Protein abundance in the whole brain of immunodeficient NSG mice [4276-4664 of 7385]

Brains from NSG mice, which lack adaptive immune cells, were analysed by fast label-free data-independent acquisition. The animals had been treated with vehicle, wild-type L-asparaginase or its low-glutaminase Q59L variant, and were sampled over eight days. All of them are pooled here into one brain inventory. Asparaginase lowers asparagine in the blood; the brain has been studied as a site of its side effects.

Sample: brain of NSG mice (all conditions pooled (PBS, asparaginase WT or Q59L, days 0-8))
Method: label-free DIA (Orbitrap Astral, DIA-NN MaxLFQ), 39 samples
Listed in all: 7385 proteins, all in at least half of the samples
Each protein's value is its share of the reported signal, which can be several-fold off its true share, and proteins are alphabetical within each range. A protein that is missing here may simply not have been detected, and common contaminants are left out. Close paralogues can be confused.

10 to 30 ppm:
gene	description
Aamp	Angio-associated migratory cell protein
Abca1	Phospholipid-transporting ATPase ABCA1
Abca5	Cholesterol transporter ABCA5
Abcb10	ATP-binding cassette sub-family B member 10, mitochondrial
Abcd2	ATP-binding cassette sub-family D member 2
Abhd1	Protein ABHD1
Acacb	Acetyl-CoA carboxylase 2
Adar	Double-stranded RNA-specific adenosine deaminase
Adarb1	Double-stranded RNA-specific editase 1
Afg2b	ATPase family gene 2 protein homolog B
Aftph	Aftiphilin
Agps	Alkyldihydroxyacetonephosphate synthase, peroxisomal
Agt	Angiotensinogen
Aifm2	Ferroptosis suppressor protein 1
Akap8	A-kinase anchor protein 8
Akt1s1	Proline-rich AKT1 substrate 1
Alg9	Alpha-1,2-mannosyltransferase ALG9
Anapc5	Anaphase-promoting complex subunit 5
Ap4m1	AP-4 complex subunit mu-1
Apbb1	Amyloid beta precursor protein binding family B member 1
Aqr	RNA helicase aquarius
Arap1	Arf-GAP with Rho-GAP domain, ANK repeat and PH domain-containing protein 1
Arel1	Apoptosis-resistant E3 ubiquitin protein ligase 1
Arhgap25	Rho GTPase-activating protein 25
Arhgap33	Rho GTPase-activating protein 33
Arhgef4	Rho guanine nucleotide exchange factor 4
Arhgef6	Rho guanine nucleotide exchange factor 6
Arid1b	AT-rich interactive domain-containing protein 1B
Arid2	AT-rich interactive domain-containing protein 2
Ark2n	Protein ARK2N
Arl6	ADP-ribosylation factor-like protein 6
Arxes1/Arxes2	Adipocyte-related X-chromosome expressed sequence 1
Asic1	Acid-sensing ion channel 1
Asph	Aspartyl/asparaginyl beta-hydroxylase
Astn2	Astrotactin-2
Atg101	Autophagy-related protein 101
Atg16l1	Autophagy-related protein 16-1
Bag4	BAG family molecular chaperone regulator 4
Bcl10	B-cell lymphoma/leukemia 10
Bcl7c	B-cell CLL/lymphoma 7 protein family member C
Bid	BH3-interacting domain death agonist
Brd4	Bromodomain-containing protein 4
Brinp2	BMP/retinoic acid-inducible neural-specific protein 2
Brix1	Ribosome biogenesis protein BRX1 homolog
Ca5b	Carbonic anhydrase 5B, mitochondrial
Ccdc25	Coiled-coil domain-containing protein 25
Ccdc28a	Coiled-coil domain containing 28A
Ccdc43	Coiled-coil domain-containing protein 43
Ccdc50	Coiled-coil domain-containing protein 50
Ccdc51	Mitochondrial potassium channel
Ccnyl1	Cyclin-Y-like protein 1
Cd2ap	CD2-associated protein
Cdc73	Parafibromin
Cdk5r2	Cyclin-dependent kinase 5 activator 2
Cdk9	Cyclin-dependent kinase 9
Cers2	Ceramide synthase 2
Cfap36	Cilia- and flagella-associated protein 36
Cfh	Complement factor H
Cgref1	Cell growth regulator with EF hand domain protein 1
Chat	Choline O-acetyltransferase
Chga	Chromogranin-A
Ciao2a	Cytosolic iron-sulfur assembly component 2A
Cldn2	Claudin-2
Clic6	Chloride intracellular channel protein 6
Cog4	Conserved oligomeric Golgi complex subunit 4
Col6a2	Collagen alpha-2(VI) chain
Commd10	COMM domain-containing protein 10
Coro6	Coronin-6
Cpeb2	Cytoplasmic polyadenylation element-binding protein 2
Cr1l	Complement component receptor 1-like protein
Crocc2	Ciliary rootlet coiled-coil protein 2
Crppa	D-ribitol-5-phosphate cytidylyltransferase
Ctdp1	RNA polymerase II subunit A C-terminal domain phosphatase
Cth	Cystathionine gamma-lyase
Ctr9	RNA polymerase-associated protein CTR9 homolog
Ctsa	Lysosomal protective protein
Cx3cl1	Fractalkine
Cyp51a1	Lanosterol 14-alpha demethylase
Dcxr	L-xylulose reductase
Ddx21	Nucleolar RNA helicase 2
Ddx50	ATP-dependent RNA helicase DDX50
Dennd11	DENN domain-containing protein 11
Derpc	Decreased expression in renal and prostate cancer protein
Dhrs13	Dehydrogenase/reductase SDR family member 13
Dnajc15	DnaJ homolog subfamily C member 15
Dnajc2	DnaJ homolog subfamily C member 2
Dnal1	Dynein axonemal light chain 1
Dnttip2	Deoxynucleotidyltransferase terminal-interacting protein 2
Dtd2	D-aminoacyl-tRNA deacylase 2
Ears2	Nondiscriminating glutamyl-tRNA synthetase EARS2, mitochondrial
Efhc2	EF-hand domain-containing family member C2
Elp4	Elongator complex protein 4
Enpp1	Ectonucleotide pyrophosphatase/phosphodiesterase family member 1
Entpd2	Ectonucleoside triphosphate diphosphohydrolase 2
Entpd3	Ectonucleoside triphosphate diphosphohydrolase 3
Epg5	Ectopic P granules protein 5 homolog
Esam	Endothelial cell-selective adhesion molecule
Fa2h	Fatty acid 2-hydroxylase
Fam107a	Actin-associated protein FAM107A
Fam151b	Protein FAM151B
Fam184a	Family with sequence similarity 184, member A
Fam210a	Protein FAM210A
Fam91a1	Protein FAM91A1
Fbxo7	F-box only protein 7
Fcho2	F-BAR domain only protein 2
Fcsk	L-fucose kinase
Fggy	FGGY carbohydrate kinase domain-containing protein
Fip1l1	Pre-mRNA 3'-end-processing factor FIP1
Flywch1	FLYWCH-type zinc finger-containing protein 1
Focad	Focadhesin
Fpgt	Fucose-1-phosphate guanylyltransferase
Fuca1	Tissue alpha-L-fucosidase
Gabra4	Gamma-aminobutyric acid receptor subunit alpha-4
Gba2	Non-lysosomal glucosylceramidase
Gca	Grancalcin
Gcc1	GRIP and coiled-coil domain-containing protein 1
Gdpd5	Glycerophosphodiester phosphodiesterase domain-containing protein 5
Gla	Alpha-galactosidase A
Glrx5	Glutaredoxin-related protein 5, mitochondrial
Gls2	Glutaminase liver isoform, mitochondrial
Gpc4	Glypican-4
Gpsm1	G-protein-signaling modulator 1
Gramd1b	Protein Aster-B
Gramd4	GRAM domain-containing protein 4
Grik2	Glutamate receptor ionotropic, kainate 2
Grik3	Glutamate receptor ionotropic, kainate 3
Grk6	G protein-coupled receptor kinase 6
Gstt2	Glutathione S-transferase theta-2
Gyg1	Glycogenin-1
H2-L	H-2 class I histocompatibility antigen, L-D alpha chain
Hemk2	Methyltransferase HEMK2
Hmgb3	High mobility group protein B3
Hmgn5	High mobility group nucleosome-binding domain-containing protein 5
Homer2	Homer protein homolog 2
Hrg	Histidine-rich glycoprotein
Ids	Iduronate 2-sulfatase
Inhca	Inhibitor of carbonic anhydrase
Inpp5k	Inositol polyphosphate 5-phosphatase K
Inppl1	Phosphatidylinositol 3,4,5-trisphosphate 5-phosphatase 2
Ip6k1	Inositol hexakisphosphate kinase 1
Ipo11	Importin-11
Iqgap2	Ras GTPase-activating-like protein IQGAP2
Irf2bp1	Interferon regulatory factor 2-binding protein 1
Irf2bp2	Interferon regulatory factor 2-binding protein 2
Islr2	Immunoglobulin superfamily containing leucine-rich repeat protein 2
Itih2	Inter-alpha-trypsin inhibitor heavy chain H2
Iws1	Protein IWS1 homolog
Jpt2	Jupiter microtubule associated homolog 2
Kbtbd2	Kelch repeat and BTB domain-containing protein 2
Kcna6	Potassium voltage-gated channel subfamily A member 6
Kcnc2	Voltage-gated potassium channel KCNC2
Khdrbs2	KH domain-containing, RNA-binding, signal transduction-associated protein 2
Kiaa1671	Uncharacterized protein KIAA1671
Kif5a	Kinesin heavy chain isoform 5A
Klhl22	Kelch-like protein 22
Larp6	La-related protein 6
Lbh	Protein LBH
Lin7b	Protein lin-7 homolog B
Lrch1	Leucine-rich repeat and calponin homology domain-containing protein 1
Lrfn1	Leucine-rich repeat and fibronectin type III domain-containing protein 1
Lrfn2	Leucine-rich repeat and fibronectin type-III domain-containing protein 2
Lrrn1	Leucine-rich repeat neuronal protein 1
Ltn1	E3 ubiquitin-protein ligase listerin
Lyn	Tyrosine-protein kinase Lyn
Mad1l1	Mitotic spindle assembly checkpoint protein MAD1
Man2b1	Lysosomal alpha-mannosidase
Map3k5	Mitogen-activated protein kinase kinase kinase 5
Map4k3	Mitogen-activated protein kinase kinase kinase kinase 3
Map4k4	Mitogen-activated protein kinase kinase kinase kinase 4
Mars2	Methionine--tRNA ligase, mitochondrial
Mavs	Mitochondrial antiviral-signaling protein
Mb21d2	Nucleotidyltransferase MB21D2
Mbd3	Methyl-CpG-binding domain protein 3
Mcfd2	Multiple coagulation factor deficiency protein 2 homolog
Mdn1	Midasin
Mepce	7SK snRNA methylphosphate capping enzyme
Mib1	E3 ubiquitin-protein ligase MIB1
Mrpl17	Large ribosomal subunit protein bL17m
Mrpl2	Large ribosomal subunit protein uL2m
Mrpl45	Large ribosomal subunit protein mL45
Mrpl53	Large ribosomal subunit protein mL53
Mrps7	Small ribosomal subunit protein uS7m
Msi1	RNA-binding protein Musashi homolog 1
Msmo1	Methylsterol monooxygenase 1
Mta3	Metastasis-associated protein MTA3
Mtcl1	Microtubule cross-linking factor 1
Mtmr6	Phosphatidylinositol-3,5-bisphosphate 3-phosphatase MTMR6
Mtr	Methionine synthase
Mtrex	Exosome RNA helicase MTR4
Mycbp2	E3 ubiquitin-protein ligase MYCBP2
Myo1e	Unconventional myosin-Ie
Nacad	NAC-alpha domain-containing protein 1
Nanp	N-acylneuraminate-9-phosphatase
Nars2	Asparaginyl-tRNA synthetase
Nat10	RNA cytidine acetyltransferase
Ndufaf5	Arginine-hydroxylase NDUFAF5, mitochondrial
Ndufaf7	Protein arginine methyltransferase NDUFAF7, mitochondrial
Nectin3	Nectin-3
Nek7	Serine/threonine-protein kinase Nek7
Nelfcd	Negative elongation factor D
Nfix	Nuclear factor 1 X-type
Ngb	Neuroglobin
Nhlrc3	NHL repeat-containing protein 3
Nhsl2	NHS-like protein 2
Nkiras1	NF-kappa-B inhibitor-interacting Ras-like protein 1
Nme7	Nucleoside diphosphate kinase homolog 7
Nsg1	Neuronal vesicle trafficking-associated protein 1
Nt5c1a	Cytosolic 5'-nucleotidase 1A
Nt5e	5'-nucleotidase
Ntmt1	N-terminal Xaa-Pro-Lys N-methyltransferase 1
Nubp2	Cytosolic Fe-S cluster assembly factor NUBP2
Nudt12	NAD-capped RNA hydrolase NUDT12
Nudt14	Uridine diphosphate glucose pyrophosphatase NUDT14
Nudt8	Mitochondrial coenzyme A diphosphatase NUDT8
Nup107	Nuclear pore complex protein Nup107
Nup153	Nuclear pore complex protein Nup153
Nup37	Nucleoporin Nup37
Nup50	Nuclear pore complex protein Nup50
Nup62	Nuclear pore glycoprotein p62
Ogfr	Opioid growth factor receptor
Olfm3	Noelin-3
Ormdl2	ORM1-like protein 2
Osbpl10	Oxysterol-binding protein-related protein 10
Oxld1	Oxidoreductase-like domain-containing protein 1
Papss2	Bifunctional 3'-phosphoadenosine 5'-phosphosulfate synthase 2
Parl	Presenilin-associated rhomboid-like protein, mitochondrial
Pbld2	Phenazine biosynthesis-like domain-containing protein 2
Pdcl3	Phosducin-like protein 3
Pde4dip	Myomegalin
Pde5a	cGMP-specific 3',5'-cyclic phosphodiesterase
Pelp1	Proline-, glutamic acid- and leucine-rich protein 1
Phactr2	Phosphatase and actin regulator
Phyh	Phytanoyl-CoA dioxygenase, peroxisomal
Pi4kb	Phosphatidylinositol 4-kinase beta
Pisd	Phosphatidylserine decarboxylase proenzyme, mitochondrial
Pla2g6	85/88 kDa calcium-independent phospholipase A2
Plekhf1	Pleckstrin homology domain-containing family F member 1
Plscr3	Phospholipid scramblase 3
Plxna2	Plexin-A2
Pnkp	Bifunctional polynucleotide phosphatase/kinase
Pofut2	GDP-fucose protein O-fucosyltransferase 2
Poldip3	Polymerase delta-interacting protein 3
Polr1d	DNA-directed RNA polymerases I and III subunit RPAC2
Ppie	Peptidyl-prolyl cis-trans isomerase E
Ppip5k2	Inositol hexakisphosphate and diphosphoinositol-pentakisphosphate kinase 2
Ppm1k	Protein phosphatase Mn(2+)-dependent 1K
Ppm1l	Protein phosphatase 1L
Ppp1r12b	Protein phosphatase 1 regulatory subunit 12B
Ppp4c	Serine/threonine-protein phosphatase 4 catalytic subunit
Prkab1	5'-AMP-activated protein kinase subunit beta-1
Prp4k	Serine/threonine-protein kinase PRP4 homolog
Prph	Peripherin
Prr3	Proline-rich protein 3
Prr7	Proline-rich protein 7
Psme3ip1	PSME3-interacting protein
Psmg2	Proteasome assembly chaperone 2
Ptcd3	Small ribosomal subunit protein mS39
Ptrhd1	Putative peptidyl-tRNA hydrolase PTRHD1
Pxk	PX domain-containing protein kinase-like protein
Q9D9H8	Mitochondrial protein C2orf69 homolog
R3hdm1	R3H domain containing 1
Rab26	Ras-related protein Rab-26
Rab3ip	Rab-3A-interacting protein
Rab8a	Ras-related protein Rab-8A
Rabgap1l	Rab GTPase-activating protein 1-like
Rad21	Double-strand-break repair protein rad21 homolog
Ralyl	RNA-binding Raly-like protein
Ranbp6	Ran-binding protein 6
Rbm4	RNA-binding protein 4
Rbms1	RNA-binding motif, single-stranded-interacting protein 1
Rbp4	Retinol-binding protein 4
Rdh13	Retinol dehydrogenase 13
Recql5	ATP-dependent DNA helicase Q5
Retreg2	Reticulophagy regulator 2
Retreg3	Reticulophagy regulator 3
Rgs8	Regulator of G-protein signaling 8
Ripor1	Rho family-interacting cell polarization regulator 1
Rnf170	E3 ubiquitin-protein ligase RNF170
Rnf40	E3 ubiquitin-protein ligase BRE1B
Rngtt	mRNA-capping enzyme
Rpa1	Replication protein A 70 kDa DNA-binding subunit
Rpl19	Large ribosomal subunit protein eL19
Rprd1a	Regulation of nuclear pre-mRNA domain-containing protein 1A
Rprd1b	Regulation of nuclear pre-mRNA domain-containing protein 1B
Rps6kc1	Ribosomal protein S6 kinase delta-1
Rundc3b	RUN domain-containing protein 3B
Samhd1	Deoxynucleoside triphosphate triphosphohydrolase SAMHD1
Sdf4	45 kDa calcium-binding protein
Sec11c	Signal peptidase complex catalytic subunit SEC11C
Sema4f	Semaphorin-4F
Serpinf2	Alpha-2-antiplasmin
Sh3gl3	Endophilin-A3
Shd	SH2 domain-containing adapter protein D
Shfl	Shiftless antiviral inhibitor of ribosomal frameshifting protein homolog
Shisa6	Protein shisa-6
Shmt1	Serine hydroxymethyltransferase, cytosolic
Sipa1	Signal-induced proliferation-associated protein 1
Slc12a4	Solute carrier family 12 member 4
Slc25a13	Electrogenic aspartate/glutamate antiporter SLC25A13, mitochondrial
Slc25a15	Mitochondrial ornithine transporter 1
Slc25a19	Mitochondrial thiamine pyrophosphate carrier
Slc25a24	Mitochondrial adenyl nucleotide antiporter SLC25A24
Slc25a29	Mitochondrial basic amino acids transporter
Slc30a7	Zinc transporter 7
Slc39a11	Zinc transporter ZIP11
Slc4a3	Anion exchange protein 3
Slc5a7	High affinity choline transporter 1
Slc6a2	Sodium-dependent noradrenaline transporter
Slitrk1	SLIT and NTRK-like protein 1
Smad2	Mothers against decapentaplegic homolog 2
Smarcb1	SWI/SNF-related matrix-associated actin-dependent regulator of chromatin subfamily B member 1
Smyd3	Histone-lysine N-methyltransferase SMYD3
Snrpf	Small nuclear ribonucleoprotein F
Sod3	Extracellular superoxide dismutase [Cu-Zn]
Sorbs3	Vinexin
Sorcs2	VPS10 domain-containing receptor SorCS2
Sphkap	A-kinase anchor protein SPHKAP
Ssbp1	Single-stranded DNA-binding protein, mitochondrial
Stk3	Serine/threonine-protein kinase 3
Sts	Steryl-sulfatase
Stx4	Syntaxin-4
Stx8	Syntaxin-8
Suox	Sulfite oxidase, mitochondrial
Susd2	Sushi domain-containing protein 2
Synm	Synemin
Syt5	Synaptotagmin-5
Tacc2	Transforming acidic coiled-coil-containing protein 2
Tbc1d14	TBC1 domain family member 14
Tbc1d15	TBC1 domain family member 15
Tbc1d4	TBC1 domain family member 4
Tbck	TBC domain-containing protein kinase-like protein
Tdrd7	Tudor domain-containing protein 7
Tdrkh	Tudor and KH domain-containing protein
Tenm1	Teneurin-1
Thoc1	THO complex subunit 1
Thoc2	THO complex subunit 2
Thsd7a	Thrombospondin type-1 domain-containing protein 7A
Tiam1	Rho guanine nucleotide exchange factor TIAM1
Tmcc2	Transmembrane and coiled-coil domains protein 2
Tmco1	Calcium load-activated calcium channel
Tmem120b	Transmembrane protein 120B
Tmem126b	Complex I assembly factor TMEM126B, mitochondrial
Tmem38a	Trimeric intracellular cation channel type A
Tmem41b	Transmembrane protein 41B
Tmod3	Tropomodulin-3
Tpgs1	Tubulin polyglutamylase complex subunit 1
Tra2b	Transformer-2 protein homolog beta
Trhde	Thyrotropin-releasing hormone-degrading ectoenzyme
Triap1	TP53-regulated inhibitor of apoptosis 1
Trip11	Thyroid hormone receptor interactor 11
Trip12	E3 ubiquitin-protein ligase TRIP12
Trmt61a	tRNA (adenine(58)-N(1))-methyltransferase catalytic subunit TRMT61A
Trp53rka	non-specific serine/threonine protein kinase
Tspan15	Tetraspanin-15
Tssc4	U5 small nuclear ribonucleoprotein TSSC4
Ttbk1	Tau-tubulin kinase 1
Ttc9c	Tetratricopeptide repeat protein 9C
Txndc15	Thioredoxin domain-containing protein 15
Tyro3	Tyrosine-protein kinase receptor TYRO3
Tyw5	tRNA wybutosine-synthesizing protein 5
Ube2a	Ubiquitin-conjugating enzyme E2 A
Ube2g2	Ubiquitin-conjugating enzyme E2 G2
Ubl7	Ubiquitin-like protein 7
Ubqln4	Ubiquilin-4
Uevld	Ubiquitin-conjugating enzyme E2 variant 3
Upf2	Regulator of nonsense transcripts 2
Urm1	Ubiquitin-related modifier 1
Usp11	Ubiquitin carboxyl-terminal hydrolase 11
Usp13	Ubiquitin carboxyl-terminal hydrolase 13
Usp25	Ubiquitin carboxyl-terminal hydrolase 25
Uvrag	UV radiation resistance-associated protein
Vldlr	Very low-density lipoprotein receptor
Vmp1	Vacuole membrane protein 1
Vps37b	Vacuolar protein sorting-associated protein 37B
Vps41	Vacuolar protein sorting-associated protein 41 homolog
Washc1	WASH complex subunit 1
Wdr36	WD repeat domain 36
Wdr81	WD repeat-containing protein 81
Wrnip1	ATPase WRNIP1
Wwc1	Protein KIBRA
Xab2	Pre-mRNA-splicing factor SYF1
Xdh	Xanthine dehydrogenase/oxidase
Xrcc1	DNA repair protein XRCC1
Xrcc5	X-ray repair cross-complementing protein 5
Yipf4	Protein YIPF4
Ythdc2	3'-5' RNA helicase YTHDC2
Zc3h7b	Zinc finger CCCH type containing 7B
Znfx1	NFX1-type zinc finger-containing protein 1
Zswim8	Zinc finger SWIM domain-containing protein 8